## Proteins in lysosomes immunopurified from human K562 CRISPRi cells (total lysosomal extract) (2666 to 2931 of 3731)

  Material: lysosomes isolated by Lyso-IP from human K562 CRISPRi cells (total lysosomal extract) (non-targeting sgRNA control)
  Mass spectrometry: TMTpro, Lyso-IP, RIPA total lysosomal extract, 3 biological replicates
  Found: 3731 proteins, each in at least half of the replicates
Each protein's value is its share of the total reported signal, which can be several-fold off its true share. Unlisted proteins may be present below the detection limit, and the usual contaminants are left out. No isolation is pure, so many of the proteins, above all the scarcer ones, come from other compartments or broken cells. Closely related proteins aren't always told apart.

CALHM6 (Calcium homeostasis modulator protein 6): 29 ppm; CALCOCO1 (Calcium-binding and coiled-coil domain-containing protein 1): 29 ppm; LHFPL2 (LHFPL tetraspan subfamily member 2 protein): 29 ppm; LSM7 (U6 snRNA-associated Sm-like protein LSm7): 29 ppm; GALNT11 (Polypeptide N-acetylgalactosaminyltransferase 11): 29 ppm; MRPL35 (Large ribosomal subunit protein bL35m): 29 ppm; PON2 (Serum paraoxonase/arylesterase 2): 29 ppm; SAMSN1 (SAM domain-containing protein SAMSN-1): 29 ppm; CDK3 (Cyclin-dependent kinase 3): 29 ppm; DDX24 (ATP-dependent RNA helicase DDX24): 29 ppm; PSMD14 (26S proteasome non-ATPase regulatory subunit 14): 29 ppm; LSM4 (U6 snRNA-associated Sm-like protein LSm4): 28 ppm.
CTH (Cystathionine gamma-lyase): 28 ppm; ICA1 (Islet cell autoantigen 1): 28 ppm; WDR59 (GATOR2 complex protein WDR59): 28 ppm; RBM17 (Splicing factor 45): 28 ppm; PRPF6 (Pre-mRNA-processing factor 6): 28 ppm; AGAP3 (Arf-GAP with GTPase, ANK repeat and PH domain-containing protein 3): 28 ppm; DEGS1 (Sphingolipid delta(4)-desaturase DES1): 28 ppm; PAK4 (Serine/threonine-protein kinase PAK 4): 28 ppm; ATG4C (Cysteine protease ATG4C): 28 ppm; PGK2 (Phosphoglycerate kinase 2): 28 ppm; HMGN4 (High mobility group nucleosome-binding domain-containing protein 4): 28 ppm; RUSF1 (RUS family member 1): 28 ppm.
SCO1 (Protein SCO1 homolog, mitochondrial): 28 ppm; MRPL20 (Large ribosomal subunit protein bL20m): 28 ppm; SCAF11 (Protein SCAF11): 28 ppm; CYB561 (Transmembrane ascorbate-dependent reductase CYB561): 28 ppm; SORD (Sorbitol dehydrogenase): 28 ppm; CYB5A (Cytochrome b5): 28 ppm; CCDC50 (Coiled-coil domain-containing protein 50): 28 ppm; SNIP1 (Smad nuclear-interacting protein 1): 28 ppm; RFC5 (Replication factor C subunit 5): 28 ppm; MAP7D3 (MAP7 domain-containing protein 3): 28 ppm; PSEN1 (Presenilin-1): 28 ppm; ERCC3 (General transcription and DNA repair factor IIH helicase/translocase subunit XPB): 28 ppm.
RCL1 (RNA 3'-terminal phosphate cyclase-like protein): 27 ppm; WDR83 (WD repeat domain-containing protein 83): 27 ppm; ABCD3 (ATP-binding cassette sub-family D member 3): 27 ppm; NCR3LG1 (Natural cytotoxicity triggering receptor 3 ligand 1): 27 ppm; TMEM41A (Transmembrane protein 41A): 27 ppm; SNX16 (Sorting nexin-16): 27 ppm; WDR18 (WD repeat-containing protein 18): 27 ppm; AAAS (Aladin): 27 ppm; HSPA4L (Heat shock 70 kDa protein 4L): 27 ppm; LYSMD3 (LysM and putative peptidoglycan-binding domain-containing protein 3): 27 ppm; ABCD4 (Lysosomal cobalamin transporter ABCD4): 27 ppm; PDS5B (Sister chromatid cohesion protein PDS5 homolog B): 27 ppm.
EPN1 (Epsin-1): 27 ppm; SMIM7 (Small integral membrane protein 7): 27 ppm; SLC39A1 (Zinc transporter ZIP1): 27 ppm; LRRC8E (Volume-regulated anion channel subunit LRRC8E): 27 ppm; NME2 (Nucleoside diphosphate kinase B): 27 ppm; PLEKHA5 (Pleckstrin homology domain-containing family A member 5): 27 ppm; SPCS1 (Signal peptidase complex subunit 1): 27 ppm; TUBE1 (Tubulin epsilon chain): 27 ppm; APIP (Methylthioribulose-1-phosphate dehydratase): 27 ppm; MBD4 (Methyl-CpG-binding domain protein 4): 27 ppm; PKN1 (Serine/threonine-protein kinase N1): 27 ppm; TTC19 (Tetratricopeptide repeat protein 19, mitochondrial): 27 ppm.
ALDH6A1 (Methylmalonate-semialdehyde/malonate-semialdehyde dehydrogenase [acylating], mitochondrial): 27 ppm; CCDC12 (Coiled-coil domain-containing protein 12): 27 ppm; TMOD1 (Tropomodulin-1): 27 ppm; SLC35A3 (UDP-N-acetylglucosamine transporter): 27 ppm; RIPK1 (Receptor-interacting serine/threonine-protein kinase 1): 27 ppm; RINT1 (RAD50-interacting protein 1): 27 ppm; GADD45GIP1 (Large ribosomal subunit protein mL64): 27 ppm; LCLAT1 (Lysocardiolipin acyltransferase 1): 27 ppm; CSNK2B (Casein kinase II subunit beta): 27 ppm; UHRF1 (E3 ubiquitin-protein ligase UHRF1): 27 ppm; PRKACA (cAMP-dependent protein kinase catalytic subunit alpha): 26 ppm; LAPTM4B (Lysosomal-associated transmembrane protein 4B): 26 ppm.
PURA (Transcriptional activator protein Pur-alpha): 26 ppm; ZFYVE21 (Zinc finger FYVE domain-containing protein 21): 26 ppm; AMMECR1 (Nuclear protein AMMECR1): 26 ppm; NDFIP2 (NEDD4 family-interacting protein 2): 26 ppm; MRPL2 (Large ribosomal subunit protein uL2m): 26 ppm; DPP3 (Dipeptidyl peptidase 3): 26 ppm; DPM3 (Dolichol-phosphate mannosyltransferase subunit 3): 26 ppm; DBI (Acyl-CoA-binding protein): 26 ppm; FAT1 (Protocadherin Fat 1): 26 ppm; BID (BH3-interacting domain death agonist): 26 ppm; SMARCC2 (SWI/SNF complex subunit SMARCC2): 26 ppm; EPHB3 (Ephrin type-B receptor 3): 26 ppm.
CUL4B (Cullin-4B): 26 ppm; CERT1 (Ceramide transfer protein): 26 ppm; DOCK2 (Dedicator of cytokinesis protein 2): 26 ppm; TIMP1 (Metalloproteinase inhibitor 1): 26 ppm; EDC4 (Enhancer of mRNA-decapping protein 4): 26 ppm; IRGQ (Immunity-related GTPase family Q protein): 26 ppm; MRPL42 (Large ribosomal subunit protein mL42): 26 ppm; SMARCE1 (SWI/SNF-related matrix-associated actin-dependent regulator of chromatin subfamily E member 1): 26 ppm; TMEM50A (Transmembrane protein 50A): 26 ppm; LTN1 (E3 ubiquitin-protein ligase listerin): 25 ppm; DDX20 (Probable ATP-dependent RNA helicase DDX20): 25 ppm; WWP1 (NEDD4-like E3 ubiquitin-protein ligase WWP1): 25 ppm.
UBE2NL (Putative ubiquitin-conjugating enzyme E2 N-like): 25 ppm; SLC22A5 (Organic cation/carnitine transporter 2): 25 ppm; XRN2 (5'-3' exoribonuclease 2): 25 ppm; RPS15 (Small ribosomal subunit protein uS19): 25 ppm; RPS21 (Small ribosomal subunit protein eS21): 25 ppm; SLC29A2 (Equilibrative nucleoside transporter 2): 25 ppm; MRPS18A (Large ribosomal subunit protein mL66): 25 ppm; DNAJC16 (DnaJ homolog subfamily C member 16): 25 ppm; FGFR4 (Fibroblast growth factor receptor 4): 25 ppm; CDC27 (Cell division cycle protein 27 homolog): 25 ppm; SRGAP2 (SLIT-ROBO Rho GTPase-activating protein 2): 25 ppm; EIF3C (Eukaryotic translation initiation factor 3 subunit C): 25 ppm.
BCL2L1 (Bcl-2-like protein 1): 25 ppm; MAGT1 (Dolichyl-diphosphooligosaccharide--protein glycosyltransferase subunit MAGT1): 25 ppm; CMC2 (COX assembly mitochondrial protein 2 homolog): 25 ppm; RPS10P5 (Putative ribosomal protein eS10-like): 25 ppm; ERCC2 (General transcription and DNA repair factor IIH helicase subunit XPD): 25 ppm; ACY1 (Aminoacylase-1): 25 ppm; FUT8 (Alpha-(1,6)-fucosyltransferase): 25 ppm; NUP153 (Nuclear pore complex protein Nup153): 25 ppm; MYADM (Myeloid-associated differentiation marker): 25 ppm; RAB11FIP5 (Rab11 family-interacting protein 5): 25 ppm; TMEM94 (Transmembrane protein 94): 25 ppm; IGBP1 (Immunoglobulin-binding protein 1): 25 ppm.
TENT2 (Poly(A) RNA polymerase GLD2): 25 ppm; COPS4 (COP9 signalosome complex subunit 4): 25 ppm; MRPS28 (Small ribosomal subunit protein bS1m): 24 ppm; SKA1 (SKA complex subunit 1): 24 ppm; DERL2 (Derlin-2): 24 ppm; TYMS (Thymidylate synthase): 24 ppm; TNFSF9 (Tumor necrosis factor ligand superfamily member 9): 24 ppm; TBCE (Tubulin-specific chaperone E): 24 ppm; B2M (Beta-2-microglobulin): 24 ppm; DHRS7 (Dehydrogenase/reductase SDR family member 7): 24 ppm; BOLA2 (BolA-like protein 2): 24 ppm; PAIP1 (Polyadenylate-binding protein-interacting protein 1): 24 ppm.
LRCH4 (Leucine-rich repeat and calponin homology domain-containing protein 4): 24 ppm; TOR3A (Torsin-3A): 24 ppm; WDR26 (WD repeat-containing protein 26): 24 ppm; OPLAH (5-oxoprolinase): 24 ppm; ALKBH5 (RNA demethylase ALKBH5): 24 ppm; SUN1 (SUN domain-containing protein 1): 24 ppm; ANGEL1 (Protein angel homolog 1): 24 ppm; GET3 (ATPase GET3): 24 ppm; SCAP (Sterol regulatory element-binding protein cleavage-activating protein): 24 ppm; USP10 (Ubiquitin carboxyl-terminal hydrolase 10): 24 ppm; MSI2 (RNA-binding protein Musashi homolog 2): 24 ppm; PYM1 (Partner of Y14 and mago): 24 ppm.
SUMF2 (Inactive C-alpha-formylglycine-generating enzyme 2): 24 ppm; L2HGDH (L-2-hydroxyglutarate dehydrogenase, mitochondrial): 24 ppm; MRPL22 (Large ribosomal subunit protein uL22m): 24 ppm; RHOC (Rho-related GTP-binding protein RhoC): 24 ppm; B4GALT1 (Beta-1,4-galactosyltransferase 1): 24 ppm; NSUN4 (5-cytosine rRNA methyltransferase NSUN4): 24 ppm; KPNA3 (Importin subunit alpha-4): 24 ppm; NUCKS1 (Nuclear ubiquitous casein and cyclin-dependent kinase substrate 1): 24 ppm; SDF2L1 (Stromal cell-derived factor 2-like protein 1): 24 ppm; CSTF2T (Cleavage stimulation factor subunit 2 tau variant): 24 ppm; TESC (Calcineurin B homologous protein 3): 24 ppm; GRWD1 (Glutamate-rich WD repeat-containing protein 1): 24 ppm.
FURIN (Furin): 24 ppm; TMEM175 (Endosomal/lysosomal proton channel TMEM175): 24 ppm; RPA2 (Replication protein A 32 kDa subunit): 23 ppm; ACVR2B (Activin receptor type-2B): 23 ppm; ATG4B (Cysteine protease ATG4B): 23 ppm; AKAP1 (A-kinase anchor protein 1, mitochondrial): 23 ppm; NSD3 (Histone-lysine N-methyltransferase NSD3): 23 ppm; CPEB4 (Cytoplasmic polyadenylation element-binding protein 4): 23 ppm; ACTN3 (Alpha-actinin-3): 23 ppm; PSME4 (Proteasome activator complex subunit 4): 23 ppm; CBFB (Core-binding factor subunit beta): 23 ppm; WDR87 (WD repeat-containing protein 87): 23 ppm.
TYRO3 (Tyrosine-protein kinase receptor TYRO3): 23 ppm; SLC5A3 (Sodium/myo-inositol cotransporter): 23 ppm; ALKBH2 (DNA oxidative demethylase ALKBH2): 23 ppm; ISG20L2 (Interferon-stimulated 20 kDa exonuclease-like 2): 23 ppm; PNKD (Probable thioesterase PNKD): 23 ppm; MBTPS1 (Membrane-bound transcription factor site-1 protease): 23 ppm; HIKESHI (Protein Hikeshi): 23 ppm; UNC45A (Protein unc-45 homolog A): 23 ppm; CDC42EP1 (Cdc42 effector protein 1): 23 ppm; CAMLG (Guided entry of tail-anchored proteins factor CAMLG): 23 ppm; ARL6IP5 (PRA1 family protein 3): 23 ppm; PIPSL (Putative PIP5K1A and PSMD4-like protein): 23 ppm.
MFAP3 (Microfibril-associated glycoprotein 3): 23 ppm; MOSPD2 (Motile sperm domain-containing protein 2): 23 ppm; GPX4 (Phospholipid hydroperoxide glutathione peroxidase GPX4): 23 ppm; CHD3 (Chromodomain-helicase-DNA-binding protein 3): 23 ppm; RABL6 (Rab-like protein 6): 23 ppm; NDUFA11 (NADH dehydrogenase [ubiquinone] 1 alpha subcomplex subunit 11): 23 ppm; UQCC1 (Ubiquinol-cytochrome c reductase complex assembly factor 1): 23 ppm; TRAPPC5 (Trafficking protein particle complex subunit 5): 23 ppm; DNAJC6 (Auxilin): 22 ppm; RAB33B (Ras-related protein Rab-33B): 22 ppm; ACAT2 (Acetyl-CoA acetyltransferase, cytosolic): 22 ppm; POGLUT2 (Protein O-glucosyltransferase 2): 22 ppm.
CHAMP1 (Chromosome alignment-maintaining phosphoprotein 1): 22 ppm; HMGN3 (High mobility group nucleosome-binding domain-containing protein 3): 22 ppm; NAA10 (N-alpha-acetyltransferase 10): 22 ppm; HIP1R (Huntingtin-interacting protein 1-related protein): 22 ppm; MELK (Maternal embryonic leucine zipper kinase): 22 ppm; YARS2 (Tyrosine--tRNA ligase, mitochondrial): 22 ppm; TRIM4 (E3 ubiquitin-protein ligase TRIM4): 22 ppm; UBE2O ((E3-independent) E2 ubiquitin-conjugating enzyme): 22 ppm; AIP (AH receptor-interacting protein): 22 ppm; DHX37 (Probable ATP-dependent RNA helicase DHX37): 22 ppm; SLC7A6 (Y+L amino acid transporter 2): 22 ppm; MTMR3 (Phosphatidylinositol-3,5-bisphosphate 3-phosphatase MTMR3): 22 ppm.
MAGEC1 (Melanoma-associated antigen C1): 22 ppm; B4GALT3 (Beta-1,4-galactosyltransferase 3): 22 ppm; PPP5C (Serine/threonine-protein phosphatase 5): 22 ppm; NOL7 (U3 small nucleolar RNA-associated protein NOL7): 22 ppm; KIF22 (Kinesin-like protein KIF22): 22 ppm; NOL10 (Nucleolar protein 10): 22 ppm; ATP7B (Copper-transporting ATPase 2): 22 ppm; GLT8D1 (Glycosyltransferase 8 domain-containing protein 1): 22 ppm; CUL3 (Cullin-3): 22 ppm; DNAJB4 (DnaJ homolog subfamily B member 4): 22 ppm; HGFAC (Hepatocyte growth factor activator serine protease): 22 ppm; TUBB1 (Tubulin beta-1 chain): 22 ppm.
AMFR (E3 ubiquitin-protein ligase AMFR): 22 ppm; ENDOG (Endonuclease G, mitochondrial): 22 ppm; TACC1 (Transforming acidic coiled-coil-containing protein 1): 22 ppm; PRMT3 (Protein arginine N-methyltransferase 3): 22 ppm; SLC49A4 (Solute carrier family 49 member 4): 22 ppm; PSTPIP2 (Proline-serine-threonine phosphatase-interacting protein 2): 21 ppm; UNC119B (Protein unc-119 homolog B): 21 ppm; VPS37C (Vacuolar protein sorting-associated protein 37C): 21 ppm; UBA5 (Ubiquitin-like modifier-activating enzyme 5): 21 ppm; CMPK1 (UMP-CMP kinase): 21 ppm; UBXN6 (UBX domain-containing protein 6): 21 ppm; SLC30A9 (Proton-coupled zinc antiporter SLC30A9, mitochondrial): 21 ppm.
RALGAPA1 (Ral GTPase-activating protein subunit alpha-1): 21 ppm; KISS1R (KiSS-1 receptor): 21 ppm; PCBP3 (Poly(rC)-binding protein 3): 21 ppm; UBXN1 (UBX domain-containing protein 1): 21 ppm; VOPP1 (WW domain binding protein VOPP1): 21 ppm; HOXB4 (Homeobox protein Hox-B4): 21 ppm; CIAPIN1 (Anamorsin): 21 ppm; ZNF598 (E3 ubiquitin-protein ligase ZNF598): 21 ppm; RMDN1 (Regulator of microtubule dynamics protein 1): 21 ppm; HSDL1 (Inactive hydroxysteroid dehydrogenase-like protein 1): 21 ppm; RDH13 (Retinol dehydrogenase 13): 21 ppm; RIC8A (Chaperone Ric-8A): 21 ppm.
ZFAND2B (AN1-type zinc finger protein 2B): 21 ppm; SFXN4 (Sideroflexin-4): 21 ppm; TOR4A (Torsin-4A): 21 ppm; PTP4A1 (Protein tyrosine phosphatase type IVA 1): 21 ppm; RUFY3 (Protein RUFY3): 21 ppm; CORO7 (Coronin-7): 21 ppm; EXOC3L2 (Exocyst complex component 3-like protein 2): 21 ppm; PICK1 (PRKCA-binding protein): 20 ppm; SMS (Spermine synthase): 20 ppm; PTGS1 (Prostaglandin G/H synthase 1): 20 ppm; PLEKHF2 (Pleckstrin homology domain-containing family F member 2): 20 ppm; GOLT1B (Vesicle transport protein GOT1B): 20 ppm.
DESI2 (Deubiquitinase DESI2): 20 ppm; TM9SF1 (Transmembrane 9 superfamily member 1): 20 ppm; TSPO (Translocator protein): 20 ppm; XK (Endoplasmic reticulum membrane adapter protein XK): 20 ppm; UFD1 (Ubiquitin recognition factor in ER-associated degradation protein 1): 20 ppm; EXTL3 (Exostosin-like 3): 20 ppm; ATPAF2 (ATP synthase mitochondrial F1 complex assembly factor 2): 20 ppm; TPM1 (Tropomyosin alpha-1 chain): 20 ppm; KIF23 (Kinesin-like protein KIF23): 20 ppm; MAP7 (Ensconsin): 20 ppm; CAPN7 (Calpain-7): 20 ppm; PECAM1 (Platelet endothelial cell adhesion molecule): 20 ppm.
GIGYF2 (GRB10-interacting GYF protein 2): 20 ppm; ITPR1 (Inositol 1,4,5-trisphosphate-gated calcium channel ITPR1): 20 ppm.